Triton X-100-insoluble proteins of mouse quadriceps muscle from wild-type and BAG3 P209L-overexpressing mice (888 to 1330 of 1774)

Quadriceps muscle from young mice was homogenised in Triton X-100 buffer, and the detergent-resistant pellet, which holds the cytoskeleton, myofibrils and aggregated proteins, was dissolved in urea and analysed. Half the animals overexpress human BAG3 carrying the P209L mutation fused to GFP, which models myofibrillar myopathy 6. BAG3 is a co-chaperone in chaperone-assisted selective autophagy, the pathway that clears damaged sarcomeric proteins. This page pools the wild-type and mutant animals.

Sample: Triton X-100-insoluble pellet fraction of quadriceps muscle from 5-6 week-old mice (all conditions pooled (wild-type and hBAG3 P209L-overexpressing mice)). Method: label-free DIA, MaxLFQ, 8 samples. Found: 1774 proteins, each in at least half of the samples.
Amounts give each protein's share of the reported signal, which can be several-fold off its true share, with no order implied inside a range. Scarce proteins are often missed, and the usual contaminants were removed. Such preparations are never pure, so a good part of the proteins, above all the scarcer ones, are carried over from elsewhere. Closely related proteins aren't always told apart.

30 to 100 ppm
Symbol	Usual location
Aasdhppt	cytoplasm and cytosol
Abcd3	peroxisome
Abce1	cytoplasm and mitochondrion
Abcf2	
Ablim1	cytoplasm and cytoskeleton
Abraxas2	cytoplasm and nucleus
Acacb	mitochondrion
Acly	cytoplasm and cytosol
Acot9	mitochondrion
Ago2	cytoplasm and p-body
Akr7a2	mitochondrion and Golgi
Alad	cytoplasm and cytosol
Aldh4a1	mitochondrion
Alkbh3	nucleus and cytoplasm
Alpk3	nucleus
Ank3	cytoplasm and cytoskeleton
Ankrd23	nucleus
Antkmt	mitochondrion
Anxa11	cytoplasm and melanosome
Ap1b1/Ap2b1	cytoplasmic vesicle and clathrin-coated vesicle membrane
Ap2a1	cell membrane and membrane
Ap2a2	cell membrane and membrane
Ap2b1	cell membrane and membrane
Ap3s2	Golgi and cytoplasmic vesicle membrane
Ap4s1	Golgi
Apoa1	secreted
Arf2	Golgi
Arfgap2	cytoplasm and Golgi
Arl1	Golgi and membrane
Arpc3	cytoplasm and cytoskeleton
Atad1	mitochondrion and peroxisome
Atic	cytoplasm and cytosol
Atl2	endoplasmic reticulum
Atp1a1	cell membrane and basolateral cell membrane
Atp1b1	cell membrane and apical cell membrane
Atp5mc2	mitochondrion
Atp6v0d1	membrane and lysosome
Bloc1s1	mitochondrion and cytoplasm
Blzf1	Golgi
Bzw2	cytoplasm
Calr	endoplasmic reticulum and cytoplasm
Canx	endoplasmic reticulum and mitochondrion
Capn2	cytoplasm and cell membrane
Caprin1	cytoplasm and cytoplasmic ribonucleoprotein granule
Cat	peroxisome
Cavin2	cytoplasm and cytosol
Cct3	cytoplasm
Cct4	cytoplasm and melanosome
Cct5	cytoplasm and cytoskeleton
Cct6a	cytoplasm
Cct7	cytoplasm
Chtop	nucleus and nucleolus
Ckap4	endoplasmic reticulum and cell membrane
Clic5	Golgi and cytoplasm
Cmas	nucleus
Cobl	cell membrane and cytoplasm
Copb1	cytoplasm and Golgi
Copb2	cytoplasm and cytosol
Cops4	cytoplasm and nucleus
Cops6	cytoplasm and nucleus
Cops8	cytoplasm and nucleus
Coq7	mitochondrion
Coro1c	cell membrane and cell projection
Cpeb1	cytoplasm and synapse
Cpeb3	cytoplasm and nucleus
Crat	endoplasmic reticulum and peroxisome
Ctnna1	cytoplasm and cytoskeleton
Cyb5r3	endoplasmic reticulum and mitochondrion
Dapk3	nucleus and pml body
Dbt	mitochondrion
Dctn1	cytoplasm and cytoskeleton
Ddost	endoplasmic reticulum
Deptor	lysosome
Dhx9	nucleus and nucleoplasm
Dnaja1	membrane and cytoplasm
Dnm1l	cytoplasm and cytosol
Dnpep	cytoplasm
Dok5	
Dpep1	apical cell membrane and cell projection
Dpm1	endoplasmic reticulum
Drg2	nucleus and cytoplasm
Dusp26	cytoplasm and nucleus
Dynlrb1	cytoplasm and cytoskeleton
Ecpas	endoplasmic reticulum and endosome
Eef1b	
Eftud2	nucleus
Egln3	nucleus and cytoplasm
Ehbp1l1	endosome and recycling endosome
Eid2	nucleus
Eif2a	
Eif2b2	cytoplasm and cytosol
Eif2b4	cytoplasm and cytosol
Eif2s2	cytoplasm and cytosol
Eif3d	cytoplasm
Eif3h	cytoplasm
Eif3i	cytoplasm
Eif3j1/Eif3j2	cytoplasm
Eif3m	cytoplasm
Eif4a3	nucleus and cytoplasm
Eif6	cytoplasm and nucleus
Elp3	cytoplasm and nucleus
Emc1	endoplasmic reticulum
Emc2	endoplasmic reticulum
Emd	nucleus
Endog	mitochondrion
Epx	cytoplasmic granule
Etfdh	mitochondrion
Exosc4	cytoplasm and nucleus
Fam98a	
Fbp2	cell junction and cytoplasm
Fem1aa	mitochondrion and cytoplasm
Fermt2	cytoplasm and cell cortex
Fhod1	cytoplasm and cytosol
Flot1	cell membrane and endosome
Fn3k	
G3bp1	cytoplasm and cytosol
G3bp2	cytoplasm and stress granule
Gamt	cell projection and microvillus
Gcdh	mitochondrion
Gdi2	cytoplasm and membrane
Gfus	
Glrx3	cytoplasm and cytosol
Gmpr	
Gnai2	cytoplasm and cytoskeleton
Gnb2	cytoplasm and perinuclear region
Gphn	postsynaptic cell membrane and cell membrane
Gps1	cytoplasm and nucleus
Gstk1	mitochondrion
Gsto1	cytoplasm and cytosol
Hdac3	nucleus and chromosome
Hdgfl2	cytoplasm and nucleus
Hdhd2	
Hdlbp	cytoplasm and nucleus
Hibadh	mitochondrion
Hibch	mitochondrion
Hif1an	nucleus and cytoplasm
Hmcn2	secreted and extracellular space
Hmgcl	mitochondrion and peroxisome
Hnrnph2	nucleus and nucleoplasm
Homer1	cytoplasm and postsynaptic density
Hook3	cytoplasm and cytoskeleton
Hprt1	cytoplasm
Hsbp1	nucleus
Hsd17b4	peroxisome
Hsd17b8	mitochondrion
Hsp90b1	endoplasmic reticulum and sarcoplasmic reticulum lumen
Hspa2	cytoplasm and cytoskeleton
Hspa4	cytoplasm
Hspb3	cytoplasm and nucleus
Hspe1	mitochondrion
Iars2	mitochondrion
Idh1	cytoplasm and cytosol
Ift27	cell projection and cilium
Ilf2	nucleus and nucleolus
Ilk	cell junction and focal adhesion
Imp3	nucleus and nucleolus
Itga7	membrane
Itih3	secreted
Ivd	mitochondrion
Kbtbd13	cytoplasm
Kcmf1	cytoplasm and late endosome
Ktn1	endoplasmic reticulum
Ky	cytoplasm and cytoskeleton
Lactb	mitochondrion
Lactb2	mitochondrion
Lama5	secreted and extracellular space
Lap3	cytoplasm
Lbr	nucleus and cytoplasm
Lemd2	nucleus and cytoplasm
Lmod1	cytoplasm and myofibril
Lrrc59	microsome membrane and endoplasmic reticulum
Lrrfip1	nucleus and cytoplasm
Lrrfip2	
Lsm3	nucleus
Lta4h	cytoplasm
Lypla1	cytoplasm and cell membrane
Macroh2a2	nucleus and chromosome
Maea	cytoplasm and nucleus
Maged1	nucleus and cytoplasm
Mapk12	cytoplasm and nucleus
Marchf7	cytoplasm
Mars1	cytoplasm and cytosol
Mavs	mitochondrion and peroxisome
Mecr	mitochondrion
Mettl26	
Mlec	endoplasmic reticulum
Mlxipl	nucleus
Mri1	cytoplasm and nucleus
Mrpl12	mitochondrion
Mrpl21	mitochondrion
Mrpl22	mitochondrion
Mrpl39	mitochondrion
Mrpl4	mitochondrion
Mrpl9	mitochondrion
Msn	cell membrane and cytoplasm
mt-Nd2	mitochondrion
Mtdh	endoplasmic reticulum and nucleus
Mtfp1	mitochondrion
Naa20	cytoplasm and nucleus
Nap1l4	nucleus and cytoplasm
Nars1	cytoplasm
Naxd	mitochondrion
Nbr1	cytoplasm and cytoplasmic vesicle
Ndufc2	mitochondrion
Nedd4	cytoplasm and nucleus
Nefh	cytoplasm and cytoskeleton
Neurl1	cytoplasm and perinuclear region
Nip7	nucleus and nucleolus
Nmnat1	nucleus and cytoplasm
Nmrk2	
Nop58	nucleus and nucleolus
Npepps	cytoplasm and cytosol
Nploc4	cytoplasm and cytosol
Nsfl1c	nucleus and Golgi
Nsmce4a	
Nt5c1a	cytoplasm
Nt5c3a	cytoplasm
Nudt16l1	nucleus
Oat	mitochondrion
Obsl1	cytoplasm and perinuclear region
Ola1	cytoplasm and nucleus
Pacsin2	cytoplasm and cytoskeleton
Pafah1b1	cytoplasm and cytoskeleton
Pank4	cytoplasm
Pcbp1	nucleus and cytoplasm
Pcbp2	nucleus and cytoplasm
Pcmt1	cytoplasm and cytosol
Pdcd6	endoplasmic reticulum and cytoplasmic vesicle
Pde4dip	cytoplasm and cytoskeleton
Pdf	mitochondrion
Pdia6	endoplasmic reticulum and cell membrane
Pdp1	mitochondrion
Pdpr	mitochondrion
Pex5	cytoplasm and cytosol
Pfkfb1	
Pgls	cytoplasm
Phyh	peroxisome
Pick1	cytoplasm and perinuclear region
Plcd4	membrane and nucleus
Pnpla2	lipid droplet and cell membrane
Polr2c	nucleus
Polr2g	nucleus
Ppp1r12b	cytoplasm and cytoskeleton
Ppp3ca	cytoplasm and cell membrane
Ppp6c	mitochondrion and cytoplasm
Prelid3b	
Prep	cytoplasm
Prkaca	cytoplasm and cell membrane
Prkag3	
Prkar2a	cytoplasm and cell membrane
Prmt1	nucleus and nucleoplasm
Prpf8	nucleus
Psmd8	
Ptbp1	nucleus
Pzp	secreted
Rab11b/Rab11a	recycling endosome membrane and cytoplasmic vesicle
Rab14	recycling endosome and early endosome membrane
Rab18	endoplasmic reticulum and Golgi
Rab1b	cytoplasm and membrane
Ranbp2	nucleus and nuclear pore complex
Rap1a	cell membrane and cell junction
Rbbp7	nucleus
Rbfox2/Rbfox1	nucleus and cytoplasm
Rbm8a	nucleus and cytoplasm
Rbmx	nucleus
Rras	cell membrane
RtcA	nucleus and nucleoplasm
Rtl8b	
Safb	nucleus
Sar1b	endoplasmic reticulum and Golgi
Sccpdh	
Scn4a	cell membrane
Sec23a	cytoplasmic vesicle and copii-coated vesicle membrane
Septin2	cytoplasm and cytoskeleton
Serpina1a/Serpina1c	secreted
Serpina3k	secreted
Serpinf1	secreted and melanosome
Sf3b1	nucleus
Sf3b3	nucleus
Shmt2	mitochondrion and cytoplasm
Skt	cytoplasm and cytoskeleton
Slc27a1	cell membrane and mitochondrion
Slc37a4	
Slc4a1	cell membrane and basolateral cell membrane
Smarcb1	nucleus
Smc3	nucleus and chromosome
Smg9	
Sms	
Smtn	cytoplasm and cytoskeleton
Snu13	nucleus and nucleolus
Sorbs3	cell junction and focal adhesion
Sqor	mitochondrion
Srpra	endoplasmic reticulum
Srprb	endoplasmic reticulum
Srsf1	cytoplasm and nucleus
Srsf10	nucleus
Ssb	nucleus
Ssbp1	mitochondrion
Ssr4	endoplasmic reticulum
Stip1	cytoplasm and nucleus
Styxl2	cytoplasm and myofibril
Syne1	nucleus and cytoplasm
Taco1	mitochondrion
Tars1	cytoplasm
Tbc1d7	lysosome and cytoplasmic vesicle
Tcaf1	cell membrane
Tefm	mitochondrion
Thop1	cytoplasm
Thrap3	nucleus and nucleoplasm
Tigar	cytoplasm and nucleus
Timm17a	mitochondrion
Timm23	mitochondrion
Tinagl1	secreted
Tln1	cell projection and ruffle membrane
Tmx2	endoplasmic reticulum and mitochondrion
Tomm22	mitochondrion
Tomm40	mitochondrion
Tomm70	mitochondrion
Top1	nucleus and nucleolus
Top2b	nucleus and nucleolus
Tpm3-rs7	
Tpm4	cytoplasm and cytoskeleton
Tpsb2	secreted
Trak1	cytoplasm and nucleus
Trappc2	cytoplasm and perinuclear region
Trappc2l	cytoplasm and perinuclear region
Trim7	nucleus and cytoplasm
Tsnax	cytoplasm and perinuclear region
Ttr	secreted
Tubg1	cytoplasm and cytoskeleton
Txlnb	
Txndc5	endoplasmic reticulum
Txnip	cytoplasm
Txnl1	cytoplasm and nucleus
Ubr3	membrane
Ubr4	cytoplasm and cytoskeleton
Ucp3	mitochondrion
Ufm1	nucleus and cytoplasm
Usp15	cytoplasm and nucleus
Usp5	cytoplasm and stress granule
Usp9x	cytoplasm and cytosol
Vps25	cytoplasm and endosome membrane
Vwa1	secreted and extracellular space
Vwa5a	
Vwa8	mitochondrion
Wfs1	endoplasmic reticulum and cytoplasmic vesicle
Yars1	cytoplasm and nucleus
Ywhab	cytoplasm and melanosome
Ywhah	cytoplasm

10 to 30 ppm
Gene	Usual location
Abhd11	mitochondrion
Anapc2	
Anapc7	cytoplasm and cytoskeleton
Anxa4	zymogen granule membrane
Apeh	cytoplasm
Armc8	nucleus and cytoplasm
Arpc5l	cytoplasm and cytoskeleton
Asb10	nucleus and cytoplasm
Asb18	
Asrgl1	cytoplasm
Atp6v1a	cytoplasm and cytosol
Bag6	cytoplasm and cytosol
Bcam	cell membrane
Bckdha	mitochondrion
Bphl	mitochondrion
C1qbp	mitochondrion and nucleus
C2cd2	membrane
Cdipt	endoplasmic reticulum and cell membrane
Cib2	cytoplasm and cell projection
Commd9	nucleus and cytoplasmic vesicle
Comp	secreted and extracellular space
Cops5	cytoplasm and cytosol
Crbn	cytoplasm and nucleus
Dnajb12	endoplasmic reticulum and nucleus
Dpysl2	cytoplasm and cytosol
Exoc6	cytoplasm and perinuclear region
F830016B08Rik	
FAM120A	cytoplasm and cell membrane
Fasn	cytoplasm and melanosome
Fth1	cytoplasm and cytoplasmic vesicle
Gars1	cytoplasm and mitochondrion
Gbe1	
Get4	cytoplasm and cytosol
Gm4841	
Gpd1l	cytoplasm
Grhpr	
Hikeshi	cytoplasm and cytosol
Jup	cell junction and adherens junction
Kank2	cytoplasm and mitochondrion
Kcnj11	membrane
Klhdc2	nucleus
Lgals3	cytoplasm and nucleus
Lgals9	cytoplasm and nucleus
Lpin1	mitochondrion and cytoplasm
Mdp1	
Memo1	
Mfge8	membrane and secreted
Mmachc	cytoplasm and cytosol
Mob4	cytoplasm and perinuclear region
Mrpl18	mitochondrion
Mrpl23	mitochondrion
Mrpl37	mitochondrion
Mrps23	mitochondrion
Mrps9	mitochondrion
Mtfr1l	mitochondrion
Mthfd1	cytoplasm
Mycbp	cytoplasm and nucleus
Nfs1	mitochondrion
Nup133	nucleus and nuclear pore complex
P4ha1	endoplasmic reticulum
Parp1	chromosome and nucleus
Pef1	cytoplasm and endoplasmic reticulum
Phykpl	mitochondrion
Popdc1	lateral cell membrane and cell junction
Prkar1a	cell membrane
Prune1	cytoplasm and nucleus
Prxl2b	cytoplasm and cytosol
Ptges2	Golgi and nucleus
Purb	nucleus
Q8VE95	
Qdpr	
Rcc1	nucleus and chromosome
Rmdn1	cytoplasm and cytoskeleton
Rmnd5a	nucleus and nucleoplasm
Rpl3	nucleus and nucleolus
Sf3b6	nucleus
Smyd2	cytoplasm and cytosol
Sntb2	membrane and cytoplasmic vesicle
Snx3	early endosome and cytoplasmic vesicle
Ssrp1	nucleus and chromosome
Stau2	cytoplasm and nucleus
Stoml2	cell membrane and mitochondrion
Strap	cytoplasm and nucleus
Synj2bp	mitochondrion and cytoplasm
Tollip	cytoplasm and endosome
Tom1	cytoplasm and endosome membrane
Trim63	cytoplasm and nucleus
Tsen34	nucleus and nucleolus
Uckl1	cytoplasm and nucleus
Uqcc1	mitochondrion and cytoplasmic vesicle
Urod	cytoplasm and cytosol
Usp13	cytoplasm
Vars1	
Zbtb20	nucleus